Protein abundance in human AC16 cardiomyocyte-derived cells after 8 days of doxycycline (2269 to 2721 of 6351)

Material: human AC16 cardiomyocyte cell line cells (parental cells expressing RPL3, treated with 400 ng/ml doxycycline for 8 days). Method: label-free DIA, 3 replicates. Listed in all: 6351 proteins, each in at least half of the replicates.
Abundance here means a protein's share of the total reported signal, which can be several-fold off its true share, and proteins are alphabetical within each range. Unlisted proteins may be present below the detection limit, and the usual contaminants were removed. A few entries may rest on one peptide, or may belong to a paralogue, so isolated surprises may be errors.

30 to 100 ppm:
  AAK1 AP2-associated protein kinase 1
  AASDHPPT L-aminoadipate-semialdehyde dehydrogenase-phosphopantetheinyl transferase
  ABCB7 Iron-sulfur clusters transporter ABCB7, mitochondrial
  ABCD3 ATP-binding cassette sub-family D member 3
  ABHD10 Palmitoyl-protein thioesterase ABHD10, mitochondrial
  ABI2 Abl interactor 2
  ACACA Acetyl-CoA carboxylase 1
  ACBD3 Golgi resident protein GCP60
  ACOT8 Acyl-coenzyme A thioesterase 8
  ACSF2 Medium-chain acyl-CoA ligase ACSF2, mitochondrial
  ACTR5 Actin-related protein 5
  ADNP Activity-dependent neuroprotector homeobox protein
  ADPGK ADP-dependent glucokinase
  ADPRS ADP-ribosylhydrolase ARH3
  AGK Acylglycerol kinase, mitochondrial
  AHCYL1 S-adenosylhomocysteine hydrolase-like protein 1
  ALDH16A1 Aldehyde dehydrogenase family 16 member A1
  AMPD2 AMP deaminase 2
  ANKHD1 Ankyrin repeat and KH domain-containing protein 1
  ANKRD13A Ankyrin repeat domain-containing protein 13A
  AP1S1 AP-1 complex subunit sigma-1A
  AP3D1 AP-3 complex subunit delta-1
  APOO MICOS complex subunit MIC26
  APP Amyloid-beta precursor protein
  ARFGEF2 Brefeldin A-inhibited guanine nucleotide-exchange protein 2
  ARHGEF1 Rho guanine nucleotide exchange factor 1
  ARIH2 E3 ubiquitin-protein ligase ARIH2
  ARL2 ADP-ribosylation factor-like protein 2
  ARL6IP6 ADP-ribosylation factor-like protein 6-interacting protein 6
  ARMT1 Damage-control phosphatase ARMT1
  ASAP1 Arf-GAP with SH3 domain, ANK repeat and PH domain-containing protein 1
  ATAD2 ATPase family AAA domain-containing protein 2
  ATL2 Atlastin-2
  ATP6AP1 V-type proton ATPase subunit S1
  ATP6V1D V-type proton ATPase subunit D
  ATP6V1F V-type proton ATPase subunit F
  ATXN2 Ataxin-2
  BID BH3-interacting domain death agonist
  BLOC1S2 Biogenesis of lysosome-related organelles complex 1 subunit 2
  BMS1 Ribosome biogenesis protein BMS1 homolog
  BOD1L1 Biorientation of chromosomes in cell division protein 1-like 1
  BRD4 Bromodomain-containing protein 4
  BRI3BP BRI3-binding protein
  C11orf98 Uncharacterized protein C11orf98
  C12orf57 Protein C10
  C1orf122 Uncharacterized protein C1orf122
  C8orf33 UPF0488 protein C8orf33
  CAMK2D Calcium/calmodulin-dependent protein kinase type II subunit delta
  CAT Catalase
  CCDC86 Coiled-coil domain-containing protein 86
  CD47 Leukocyte surface antigen CD47
  CD55 Complement decay-accelerating factor
  CD82 CD82 antigen
  CDC123 Translation initiation factor eIF2 assembly protein
  CDIPT CDP-diacylglycerol--inositol 3-phosphatidyltransferase
  CDK11B Cyclin-dependent kinase 11B
  CDK12 Cyclin-dependent kinase 12
  CDK5RAP3 CDK5 regulatory subunit-associated protein 3
  CEBPZ CCAAT/enhancer-binding protein zeta
  CEP350 Centrosome-associated protein 350
  CERT1 Ceramide transfer protein
  CFDP1 Craniofacial development protein 1
  CHMP1B Charged multivesicular body protein 1b
  CHP1 Calcineurin B homologous protein 1
  CHRAC1 Chromatin accessibility complex protein 1
  CIAO1 Probable cytosolic iron-sulfur protein assembly protein CIAO1
  CLIP1 CAP-Gly domain-containing linker protein 1
  CMC1 COX assembly mitochondrial protein homolog
  CMC2 COX assembly mitochondrial protein 2 homolog
  CMTM6 CKLF-like MARVEL transmembrane domain-containing protein 6
  CNIH1 Protein cornichon homolog 1
  CNOT9 CCR4-NOT transcription complex subunit 9
  CNPY3 Protein canopy homolog 3
  CNRIP1 CB1 cannabinoid receptor-interacting protein 1
  COA3 Cytochrome c oxidase assembly factor 3 homolog, mitochondrial
  COG3 Conserved oligomeric Golgi complex subunit 3
  COL4A1 Collagen alpha-1(IV) chain
  COMMD10 COMM domain-containing protein 10
  COMMD9 COMM domain-containing protein 9
  COX6C Cytochrome c oxidase subunit 6C
  COX7A2L Cytochrome c oxidase subunit 7A2-like, mitochondrial
  CPSF1 Cleavage and polyadenylation specificity factor subunit 1
  CRIP2 Cysteine-rich protein 2
  CRNKL1 Crooked neck-like protein 1
  CSK Tyrosine-protein kinase CSK
  CSRP2 Cysteine and glycine-rich protein 2
  CSTF1 Cleavage stimulation factor subunit 1
  CTR9 RNA polymerase-associated protein CTR9 homolog
  CTSC Dipeptidyl peptidase 1
  CUL3 Cullin-3
  CWC15 Spliceosome-associated protein CWC15 homolog
  CWC22 Pre-mRNA-splicing factor CWC22 homolog
  CYB5A Cytochrome b5
  CYB5R1 NADH-cytochrome b5 reductase 1
  DACT1 Dapper homolog 1
  DAP3 Small ribosomal subunit protein mS29
  DCTN4 Dynactin subunit 4
  DCUN1D1 DCN1-like protein 1
  DCUN1D5 DCN1-like protein 5
  DDX50 ATP-dependent RNA helicase DDX50
  DERL2 Derlin-2
  DFFA DNA fragmentation factor subunit alpha
  DHX37 Probable ATP-dependent RNA helicase DHX37
  DIMT1 Dimethyladenosine transferase
  DNAJA3 DnaJ homolog subfamily A member 3, mitochondrial
  DNAJC13 DnaJ homolog subfamily C member 13
  DNAJC2 DnaJ homolog subfamily C member 2
  DNAJC3 DnaJ homolog subfamily C member 3
  DNASE2 Deoxyribonuclease-2-alpha
  DNTTIP2 Deoxynucleotidyltransferase terminal-interacting protein 2
  DRAP1 Dr1-associated corepressor
  DTD1 D-aminoacyl-tRNA deacylase 1
  EIF2B2 Translation initiation factor eIF2B subunit beta
  EIF4E2 Eukaryotic translation initiation factor 4E type 2
  EMC4 ER membrane protein complex subunit 4
  EMC8 ER membrane protein complex subunit 8
  ENOPH1 Enolase-phosphatase E1
  EPHA2 Ephrin type-A receptor 2
  EPS15L1 Epidermal growth factor receptor substrate 15-like 1
  ERAP1 Endoplasmic reticulum aminopeptidase 1
  ERGIC1 Endoplasmic reticulum-Golgi intermediate compartment protein 1
  ESYT2 Extended synaptotagmin-2
  EXOC4 Exocyst complex component 4
  EXOSC7 Exosome complex component RRP42
  FAHD1 Oxaloacetate tautomerase FAHD1, mitochondrial
  FAM136A Protein FAM136A
  FGF2 Fibroblast growth factor 2
  FHOD1 FH1/FH2 domain-containing protein 1
  FKBP7 Peptidyl-prolyl cis-trans isomerase FKBP7
  FNDC3A Fibronectin type-III domain-containing protein 3A
  FNDC3B Fibronectin type III domain-containing protein 3B
  FNTA Protein farnesyltransferase/geranylgeranyltransferase type-1 subunit alpha
  FOXP4 Forkhead box protein P4
  FRYL Protein furry homolog-like
  FSD1 Fibronectin type III and SPRY domain-containing protein 1
  GABARAPL2 Gamma-aminobutyric acid receptor-associated protein-like 2
  GABPA GA-binding protein alpha chain
  GAK Cyclin-G-associated kinase
  GAPVD1 GTPase-activating protein and VPS9 domain-containing protein 1
  GBP1 Guanylate-binding protein 1
  GCC1 GRIP and coiled-coil domain-containing protein 1
  GEMIN4 Gem-associated protein 4
  GET4 Golgi to ER traffic protein 4 homolog
  GID8 Glucose-induced degradation protein 8 homolog
  GIGYF2 GRB10-interacting GYF protein 2
  GLB1 Beta-galactosidase
  GLMN Glomulin
  GLMP Glycosylated lysosomal membrane protein
  GOLGA2 Golgin subfamily A member 2
  GOLM1 Golgi membrane protein 1
  GOPC Golgi-associated PDZ and coiled-coil motif-containing protein
  GPAA1 GPI-anchor transamidase component GPAA1
  GPKOW G-patch domain and KOW motifs-containing protein
  GSDMD Gasdermin-D
  GSK3B Glycogen synthase kinase-3 beta
  GSTM2 Glutathione S-transferase Mu 2
  GTF2F2 General transcription factor IIF subunit 2
  GTPBP1 GTP-binding protein 1
  HCRT Hypocretin neuropeptide precursor
  HEXA Beta-hexosaminidase subunit alpha
  HIGD2A HIG1 domain family member 2A, mitochondrial
  HSDL2 Hydroxysteroid dehydrogenase-like protein 2
  HTT Huntingtin
  HUWE1 E3 ubiquitin-protein ligase HUWE1
  IDE Insulin-degrading enzyme
  IFI35 Interferon-induced 35 kDa protein
  IFITM3 Interferon-induced transmembrane protein 3
  IGBP1 Immunoglobulin-binding protein 1
  INA Alpha-internexin
  ISG15 Ubiquitin-like protein ISG15
  ITCH E3 ubiquitin-protein ligase Itchy homolog
  IVD Isovaleryl-CoA dehydrogenase, mitochondrial
  JAGN1 Protein jagunal homolog 1
  JMJD6 Bifunctional arginine demethylase and lysyl-hydroxylase JMJD6
  KGD4 Alpha-ketoglutarate dehydrogenase component 4
  KIAA2013 Uncharacterized protein KIAA2013
  KIF20A Kinesin-like protein KIF20A
  KIF3A Kinesin-like protein KIF3A
  KIFBP KIF-binding protein
  KPNA1 Importin subunit alpha-5
  KRAS GTPase KRas
  KRR1 KRR1 small subunit processome component homolog
  KRT8 Keratin, type II cytoskeletal 8
  LAMTOR3 Ragulator complex protein LAMTOR3
  LAMTOR4 Ragulator complex protein LAMTOR4
  LANCL2 LanC-like protein 2
  LAS1L Ribosomal biogenesis protein LAS1L
  LEMD3 Inner nuclear membrane protein Man1
  LIG1 DNA ligase 1
  LIN7C Protein lin-7 homolog C
  LIPA Lysosomal acid lipase/cholesteryl ester hydrolase
  LITAF Lipopolysaccharide-induced tumor necrosis factor-alpha factor
  LLGL1 Lethal(2) giant larvae protein homolog 1
  LNPK Endoplasmic reticulum junction formation protein lunapark
  LOX Protein-lysine 6-oxidase
  LRPAP1 Alpha-2-macroglobulin receptor-associated protein
  LRRC57 Leucine-rich repeat-containing protein 57
  LRWD1 Leucine-rich repeat and WD repeat-containing protein 1
  MAIP1 m-AAA protease-interacting protein 1, mitochondrial
  MAP4K4 Mitogen-activated protein kinase kinase kinase kinase 4
  MAP7D3 MAP7 domain-containing protein 3
  MAPK3 Mitogen-activated protein kinase 3
  MAPRE2 Microtubule-associated protein RP/EB family member 2
  MBD3 Methyl-CpG-binding domain protein 3
  MEPCE 7SK snRNA methylphosphate capping enzyme
  METTL13 eEF1A lysine and N-terminal methyltransferase
  MFAP1 Microfibrillar-associated protein 1
  MFF Mitochondrial fission factor
  MICOS13 MICOS complex subunit MIC13
  MIX23 Protein MIX23
  MLF2 Myeloid leukemia factor 2
  MMAB Corrinoid adenosyltransferase MMAB
  MMP24OS Protein MMP24OS
  MMS19 MMS19 nucleotide excision repair protein homolog
  MMUT Methylmalonyl-CoA mutase, mitochondrial
  MOCS2 Molybdopterin synthase sulfur carrier subunit
  MPRIP Myosin phosphatase Rho-interacting protein
  MPZL1 Myelin protein zero-like protein 1
  MRC2 C-type mannose receptor 2
  MRPL21 Large ribosomal subunit protein bL21m
  MRPL37 Large ribosomal subunit protein mL37
  MRPL4 Large ribosomal subunit protein uL4m
  MRPL50 Large ribosomal subunit protein mL50
  MRPL58 Large ribosomal subunit protein mL62
  MRPS16 Small ribosomal subunit protein bS16m
  MRPS17 Small ribosomal subunit protein uS17m
  MRPS18B Small ribosomal subunit protein mS40
  MRPS23 Small ribosomal subunit protein mS23
  MRPS28 Small ribosomal subunit protein bS1m
  MRPS31 Small ribosomal subunit protein mS31
  MRPS7 Small ribosomal subunit protein uS7m
  MRPS9 Small ribosomal subunit protein uS9m
  MT-ND2 NADH-ubiquinone oxidoreductase chain 2
  MT-ND3 NADH-ubiquinone oxidoreductase chain 3
  MTHFD1L Monofunctional C1-tetrahydrofolate synthase, mitochondrial
  MTX2 Metaxin-2
  MYADM Myeloid-associated differentiation marker
  MYO6 Unconventional myosin-VI
  NAE1 NEDD8-activating enzyme E1 regulatory subunit
  NAPRT Nicotinate phosphoribosyltransferase
  NCAPD3 Condensin-2 complex subunit D3
  NCAPG2 Condensin-2 complex subunit G2
  NCBP3 Nuclear cap-binding protein subunit 3
  NCSTN Nicastrin
  NDRG1 Protein NDRG1
  NDUFA7 NADH dehydrogenase [ubiquinone] 1 alpha subcomplex subunit 7
  NDUFAF2 NADH dehydrogenase [ubiquinone] 1 alpha subcomplex assembly factor 2
  NDUFB4 NADH dehydrogenase [ubiquinone] 1 beta subcomplex subunit 4
  NDUFB5 NADH dehydrogenase [ubiquinone] 1 beta subcomplex subunit 5, mitochondrial
  NDUFB9 NADH dehydrogenase [ubiquinone] 1 beta subcomplex subunit 9
  NDUFS2 NADH dehydrogenase [ubiquinone] iron-sulfur protein 2, mitochondrial
  NDUFS6 NADH dehydrogenase [ubiquinone] iron-sulfur protein 6, mitochondrial
  NECAP2 Adaptin ear-binding coat-associated protein 2
  NEDD4 E3 ubiquitin-protein ligase NEDD4
  NELFE Negative elongation factor E
  NF2 Merlin
  NFIC Nuclear factor 1 C-type
  NFYC Nuclear transcription factor Y subunit gamma
  NIBAN1 Protein Niban 1
  NIPSNAP3A Protein NipSnap homolog 3A
  NLN Neurolysin, mitochondrial
  NMD3 60S ribosomal export protein NMD3
  NOC4L Nucleolar complex protein 4 homolog
  NOL7 U3 small nucleolar RNA-associated protein NOL7
  NOTCH2 Neurogenic locus notch homolog protein 2
  NRM Nurim
  NSA2 Ribosome biogenesis protein NSA2 homolog
  NSUN4 5-cytosine rRNA methyltransferase NSUN4
  NT5E 5'-nucleotidase
  NTPCR Cancer-related nucleoside-triphosphatase
  NUBP1 Cytosolic Fe-S cluster assembly factor NUBP1
  NUDT3 Diphosphoinositol polyphosphate phosphohydrolase 1
  NUF2 Kinetochore protein Nuf2
  NUFIP2 FMR1-interacting protein NUFIP2
  NUMB Protein numb homolog
  NUP188 Nucleoporin NUP188
  NUP85 Nuclear pore complex protein Nup85
  OGFR Opioid growth factor receptor
  OPA1 Dynamin-like GTPase OPA1, mitochondrial
  OPTN Optineurin
  OSBPL8 Oxysterol-binding protein-related protein 8
  OSBPL9 Oxysterol-binding protein-related protein 9
  P3H3 Prolyl 3-hydroxylase 3
  P3H4 Endoplasmic reticulum protein SC65
  P4HTM Transmembrane prolyl 4-hydroxylase
  PAIP2 Polyadenylate-binding protein-interacting protein 2
  PAK1IP1 p21-activated protein kinase-interacting protein 1
  PDCD11 Protein RRP5 homolog
  PDGFD Platelet-derived growth factor D
  PDS5B Sister chromatid cohesion protein PDS5 homolog B
  PI4KA Phosphatidylinositol 4-kinase alpha
  PIH1D1 PIH1 domain-containing protein 1
  PIP4K2C Phosphatidylinositol 5-phosphate 4-kinase type-2 gamma
  PITHD1 PITH domain-containing protein 1
  PITPNA Phosphatidylinositol transfer protein alpha isoform
  PLRG1 Pleiotropic regulator 1
  PLXNB2 Plexin-B2
  PMM2 Phosphomannomutase 2
  POGZ Pogo transposable element with ZNF domain
  POLA2 DNA polymerase alpha subunit B
  POLD1 DNA polymerase delta catalytic subunit
  POLE4 DNA polymerase epsilon subunit 4
  POLR2A DNA-directed RNA polymerase II subunit RPB1
  POLR2H DNA-directed RNA polymerases I, II, and III subunit RPABC3
  PPIG Peptidyl-prolyl cis-trans isomerase G
  PPP1R8 Nuclear inhibitor of protein phosphatase 1
  PPP2CB Serine/threonine-protein phosphatase 2A catalytic subunit beta isoform
  PPP4R1 Serine/threonine-protein phosphatase 4 regulatory subunit 1
  PRKAA1 5'-AMP-activated protein kinase catalytic subunit alpha-1
  PRKRA Interferon-inducible double-stranded RNA-dependent protein kinase activator A
  PROCR Endothelial protein C receptor
  PSEN1 Presenilin-1
  PSMB10 Proteasome subunit beta type-10
  PSME4 Proteasome activator complex subunit 4
  PTCD3 Small ribosomal subunit protein mS39
  PTGR1 Prostaglandin reductase 1
  PTPN14 Tyrosine-protein phosphatase non-receptor type 14
  PTRHD1 Putative peptidyl-tRNA hydrolase PTRHD1
  PURB Transcriptional regulator protein Pur-beta
  PXDN Peroxidasin homolog
  RABAC1 Prenylated Rab acceptor protein 1
  RABGGTB Geranylgeranyl transferase type-2 subunit beta
  RABIF Guanine nucleotide exchange factor MSS4
  RAE1 mRNA export factor RAE1
  RAI14 Ankycorbin
  RANBP3 Ran-binding protein 3
  RBFOX2 RNA binding protein fox-1 homolog 2
  RBMS2 RNA-binding motif, single-stranded-interacting protein 2
  RBPJ Recombining binding protein suppressor of hairless
  RBPMS RNA-binding protein with multiple splicing
  RFC1 Replication factor C subunit 1
  RFTN1 Raftlin
  RHOC Rho-related GTP-binding protein RhoC
  RIDA 2-iminobutanoate/2-iminopropanoate deaminase
  RIF1 Telomere-associated protein RIF1
  RIPOR1 Rho family-interacting cell polarization regulator 1
  RNASEH2A Ribonuclease H2 subunit A
  RNF40 E3 ubiquitin-protein ligase BRE1B
  RNF5 E3 ubiquitin-protein ligase RNF5
  RPF2 Ribosome production factor 2 homolog
  RPP30 Ribonuclease P protein subunit p30
  RRAGC Ras-related GTP-binding protein C
  RRP1 Ribosomal RNA processing protein 1 homolog A
  RRP15 RRP15-like protein
  RSL24D1 Probable ribosome biogenesis protein RLP24
  SARS2 Serine--tRNA ligase, mitochondrial
  SCAF4 SR-related and CTD-associated factor 4
  SCRIB Protein scribble homolog
  SEPTIN8 Septin-8
  SERPINE1 Plasminogen activator inhibitor 1
  SF3B5 Splicing factor 3B subunit 5
  SH2D4A SH2 domain-containing protein 4A
  SHC1 SHC-transforming protein 1
  SHCBP1 SHC SH2 domain-binding protein 1
  SLC35F6 Solute carrier family 35 member F6
  SLC43A3 Equilibrative nucleobase transporter 1
  SLC44A2 Choline transporter-like protein 2
  SLK STE20-like serine/threonine-protein kinase
  SMARCB1 SWI/SNF-related matrix-associated actin-dependent regulator of chromatin subfamily B member 1
  SMDT1 Essential MCU regulator, mitochondrial
  SMIM20 Small integral membrane protein 20
  SNX18 Sorting nexin-18
  SNX2 Sorting nexin-2
  SNX5 Sorting nexin-5
  SNX9 Sorting nexin-9
  SORBS3 Vinexin
  SORD Sorbitol dehydrogenase
  SP100 Nuclear autoantigen Sp-100
  SPAG9 C-Jun-amino-terminal kinase-interacting protein 4
  SPC25 Kinetochore protein Spc25
  SPDL1 Protein Spindly
  SPECC1L Cytospin-A
  SPRYD4 SPRY domain-containing protein 4
  SRP19 Signal recognition particle 19 kDa protein
  SRSF10 Serine/arginine-rich splicing factor 10
  STEAP3 Metalloreductase STEAP3
  STK24 Serine/threonine-protein kinase 24
  STK39 STE20/SPS1-related proline-alanine-rich protein kinase
  STRIP1 Striatin-interacting protein 1
  STXBP1 Syntaxin-binding protein 1
  SUN1 SUN domain-containing protein 1
  SUN2 SUN domain-containing protein 2
  SWAP70 Switch-associated protein 70
  SYNGR1 Synaptogyrin-1
  SYNJ2BP Synaptojanin-2-binding protein
  TACC3 Transforming acidic coiled-coil-containing protein 3
  TBC1D13 TBC1 domain family member 13
  TBC1D15 TBC1 domain family member 15
  TBCD Tubulin-specific chaperone D
  TCF25 Ribosome quality control complex subunit TCF25
  TEAD3 Transcriptional enhancer factor TEF-5
  TELO2 Telomere length regulation protein TEL2 homolog
  THEM6 Protein THEM6
  THOC5 THO complex subunit 5
  THOC6 THO complex subunit 6
  THUMPD1 THUMP domain-containing protein 1
  TIGAR Fructose-2,6-bisphosphatase TIGAR
  TIMM10 Mitochondrial import inner membrane translocase subunit Tim10
  TM9SF4 Transmembrane 9 superfamily member 4
  TMBIM6 Bax inhibitor 1
  TMEM126A Transmembrane protein 126A
  TMEM205 Transmembrane protein 205
  TMEM41B Transmembrane protein 41B
  TMTC3 Protein O-mannosyl-transferase TMTC3
  TMUB1 Transmembrane and ubiquitin-like domain-containing protein 1
  TMX2 Thioredoxin-related transmembrane protein 2
  TOMM5 Mitochondrial import receptor subunit TOM5 homolog
  TOMM6 Mitochondrial import receptor subunit TOM6 homolog
  TP53BP1 TP53-binding protein 1
  TP53I3 Quinone oxidoreductase PIG3
  TRAM2 Translocating chain-associated membrane protein 2
  TRIOBP TRIO and F-actin-binding protein
  TRIP10 Cdc42-interacting protein 4
  TRMT2A tRNA (uracil-5-)-methyltransferase homolog A
  TRMT61A tRNA (adenine(58)-N(1))-methyltransferase catalytic subunit TRMT61A
  TRRAP Transformation/transcription domain-associated protein
  TTC4 Tetratricopeptide repeat protein 4
  TXN2 Thioredoxin, mitochondrial
  UBA3 NEDD8-activating enzyme E1 catalytic subunit
  UBA5 Ubiquitin-like modifier-activating enzyme 5
  UBE2E2 Ubiquitin-conjugating enzyme E2 E2
  UBE2H Ubiquitin-conjugating enzyme E2 H
  UBL4A Ubiquitin-like protein 4A
  UBLCP1 Ubiquitin-like domain-containing CTD phosphatase 1
  UBQLN2 Ubiquilin-2
  UNC45A Protein unc-45 homolog A
  UQCC2 Ubiquinol-cytochrome c reductase complex assembly factor 2
  USP15 Ubiquitin carboxyl-terminal hydrolase 15
  USP9X Ubiquitin carboxyl-terminal hydrolase 9X
  UTP14A U3 small nucleolar RNA-associated protein 14 homolog A
  UTP3 Something about silencing protein 10
  VAMP7 Vesicle-associated membrane protein 7
  VMP1 Vacuole membrane protein 1
  VRK1 Serine/threonine-protein kinase VRK1
  WASH2P/WASH3P WAS protein family homolog 2
  WASHC4 WASH complex subunit 4
  WASHC5 WASH complex subunit 5
  WDR26 WD repeat-containing protein 26
  WDR44 WD repeat-containing protein 44
  WDR70 WD repeat-containing protein 70
  WDR74 WD repeat-containing protein 74
  WDR75 WD repeat-containing protein 75
  XPO7 Exportin-7
  YARS2 Tyrosine--tRNA ligase, mitochondrial
  YIF1B Protein YIF1B
  YIPF3 Protein YIPF3
  YIPF4 Protein YIPF4
  ZC3H11A Zinc finger CCCH domain-containing protein 11A
  ZCCHC8 Zinc finger CCHC domain-containing protein 8
  ZMAT2 Zinc finger matrin-type protein 2
  ZNF428 Zinc finger protein 428
  ZNF706 Zinc finger protein 706
  ZW10 Centromere/kinetochore protein zw10 homolog